1-phosphatidylinositol 4,5-bisphosphate phosphodiesterase delta-3 (Plcd3), Mus musculus [Q8K2J0]

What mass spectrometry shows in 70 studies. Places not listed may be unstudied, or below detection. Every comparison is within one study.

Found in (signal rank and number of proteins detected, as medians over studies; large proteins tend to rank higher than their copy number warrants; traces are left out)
  MH22a cells: rank 1000 of 6300 (1 study)
  kidney glomerulus: rank 1300 of 8800 (1 study)
  hepatoma cells: rank 1700 of 8600 (1 study)
  pancreatic cancer cells: rank 1700 of 7100 (1 study)
  Hepa 1-6 cells: rank 2000 of 7800 (1 study)
  retina: rank 1900 of 5300 (4 studies, 1100 to 2900)
  ovary: rank 2500 of 7900 (1 study)
  E0771 cells: rank 2400 of 6000 (1 study)
  LM3 cells: rank 2300 of 5800 (1 study)
  C2C12 cells: rank 2400 of 6100 (2 studies, 2200 to 2700)
  mIMCD-3 cells: rank 2500 of 5100 (2 studies, 2000 to 3000)
  heart left ventricle: rank 2600 of 5100 (1 study)
  colon epithelial cells: rank 2500 of 4700 (1 study)
  neural retina: rank 3000 of 6200 (2 studies, 2600 to 3300)
  brown adipose tissue: rank 3200 of 6600 (2 studies, 2100 to 4200)
  cortical astrocytes: rank 3200 of 6500 (1 study)
  sciatic nerve: rank 3500 of 7000 (3 studies, 2300 to 3800)
  podocytes: rank 3700 of 7400 (1 study)
  embryonic stem cells: rank 3200 of 5300 (2 studies, 2900 to 3400)
  right atrium: rank 3200 of 5500 (1 study)
  dorsal root ganglion: rank 4400 of 8800 (2 studies, 3600 to 5100)
  spinal cord: rank 4000 of 6900 (1 study)
  Neuro-2a cells: rank 4200 of 7200 (2 studies, 4100 to 4400)
  ML-1 cells: rank 4200 of 7000 (1 study)
  NSC-34 cells: rank 4000 of 6300 (1 study)
  subcutaneous adipose tissue: rank 4800 of 8700 (1 study)
  left atrium: rank 3800 of 5500 (1 study)
  fibroblasts: rank 4600 of 7900 (1 study)
  N9 microglia: rank 4100 of 6300 (1 study)
  embryonic fibroblasts: rank 4400 of 6900 (7 studies, 2100 to 5000)
  hippocampus: rank 4600 of 7500 (2 studies, 4200 to 4900)
  kidney tubules: rank 4300 of 6600 (1 study)
  visceral adipose tissue: rank 5300 of 8700 (1 study)
  thoracic aorta: rank 5100 of 7900 (1 study)
  brain: rank 5400 of 8500 (4 studies, 3600 to 5700)
  glomeruli: rank 6100 of 9700 (1 study)

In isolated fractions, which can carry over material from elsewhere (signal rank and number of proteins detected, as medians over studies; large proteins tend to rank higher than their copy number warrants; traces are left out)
  brain microvessels, microvascular fragments: rank 780 of 9100 (1 study)
  C2C12 cells, nucleus: rank 740 of 5800 (1 study)

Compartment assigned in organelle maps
  plasma membrane: E14TG2a cells

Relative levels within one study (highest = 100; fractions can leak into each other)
  sciatic nerve 100, dorsal root ganglion 27
  cerebellum 100, tectum 46, frontal cortex 40, hippocampus 38, down to striatum 35
  fractions of 4T1 cells: small extracellular vesicles 100, large extracellular vesicles 42, motile vesicles 35, blebbisomes 25, down to 2800 g pellet 9

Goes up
  splenic CD23+ B cells from mice, purified and stimulated in vitro; TLR9 ligand added vs none, in wild-type B cells stimulated with anti-IgM and anti-CD40: 5.8× (n=4)
  splenic CD23+ B cells from mice, purified and stimulated in vitro; TLR9 ligand added vs none, in Rock1 knockout B cells stimulated with anti-IgM and anti-CD40: 5.5× (n=4)
  interscapular brown adipose tissue of mice; high-fat diet vs normal chow diet: 1.9× (n=4)
  decellularized extracellular matrix of colon from mice; DSS colitis day 80 vs healthy: 8.9× (n=5)
  mouse embryonic fibroblasts and early iPSC colonies during reprogramming with Yamanaka factors; day 3 vs day 0 of reprogramming, wild-type: 1.8× (n=3)
  mouse EPP2 pancreatic cancer cells with doxycycline-induced Cas9; Elp3 knockout vs control, both with 50 nM rapamycin: 1.5× (n=5)
  heart of young mice; cardiac-specific Cox10 knockout vs wild type: 1.8× (n=5)
  immortalized adult-derived mouse microglial (IMG) cells; LPS (24 h) vs untreated, in wild type cells: 2× (n=3)
  mouse embryonic fibroblast (MEF) cells; osmotic stress (sucrose 450 mosm/L, 24 h) vs control medium, both mock transfected: 1.5× (n=5)
  sciatic nerve of C57BL/6J mice; 14-week-old vs 4-week-old females: 1.7× (n=3)

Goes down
  cultured mouse cells with mutant ZNG1 vs cultured mouse cells with wild-type ZNG1; ZNG1 mutant vs wild type, both with Beng50: 3.3× (n=4)
  mouse Hepa1-6 hepatoma cells; 6-AN/Cys@ZIF-8 (24 h) vs untreated: 2.1× (n=4)
  isolated glomeruli of mice; anti-THSD7A IgG vs control IgG, in wild-type mice: 1.8× (n=7)
  mouse MH22a hepatoma cells; tirapazamine-resistant subline (kept in 5 µM tirapazamine) vs parental line: 1.4× (n=3)
  right ventricle of adult mice; high-fat diet, L-NAME and chronic hypoxia vs standard chow diet: 2.5× (n=4)

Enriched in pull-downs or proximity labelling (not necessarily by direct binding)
  anti-FLAG pull-downs from mouse C2C12 myotubes expressing FLAG-C18ORF25 vs anti-FLAG pull-downs from mouse C2C12 myotubes expressing FLAG-GFP; FLAG-C18ORF25 pull-down vs FLAG-GFP alone, basal state: 3.6× (n=4)
  biotinylated proteins captured from hippocampal CA1 of mice; PSD95-TurboID in stratum radiatum vs control TurboID: quantified only in Stratum radiatum (n=4)
  Cplx4 peptide affinity purifications from detergent extracts of adult mouse retina; wild-type Cplx4 peptide pull-down vs SNARE-binding-deficient mutant Cplx4 peptide pull-down: 2.5× (n=6, technical repeats)

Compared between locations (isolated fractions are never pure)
  extracellular vesicles from mouse 4T1 breast cancer cells; MoVes vs small EVs: 2.4× lower (n=3)
  Mus musculus; cerebellum vs frontal cortex: 2.5× higher (n=8)
  Mus musculus; outer nuclear layer vs photoreceptor segments, in control mice: 1.7× higher (n=6)
  heart tissue of mice; right atrium vs right ventricle: 4× higher (n=3)

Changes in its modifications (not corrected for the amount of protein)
  S485 phosphorylation (Q8K2J0): ULK1/ULK2 double knockout mouse embryonic fibroblasts; HBSS starvation (1 h) vs fed DMEM, in ULK1-re-expressing cells: 2.1× higher (n=5)
  S492 phosphorylation (Q8K2J0): mouse 3T3-L1 adipocytes differentiated in culture; dexamethasone vs untreated, both insulin-stimulated: 1.6× lower (n=4)
  S492 phosphorylation (Q8K2J0): mouse 3T3-L1 adipocytes differentiated in culture; antimycin A vs untreated, both insulin-stimulated: 1.6× lower (n=4)
  S492 phosphorylation (Q8K2J0): mouse 3T3-L1 adipocytes differentiated in culture; dexamethasone vs untreated, both unstimulated: 1.7× lower (n=4)
  S492 phosphorylation (Q8K2J0): mouse NMuMG mammary epithelial cells stably expressing the indicated construct; Fgfr2 lacking exon 18 overexpression vs GFP: 1.9× lower (n=4)
  S492 phosphorylation (Q8K2J0): mouse NMuMG mammary epithelial cells stably expressing the indicated construct; Fgfr2 lacking exon 18 fused to Bicc1 vs full-length Fgfr2 fused to Bicc1: 1.6× lower (n=3)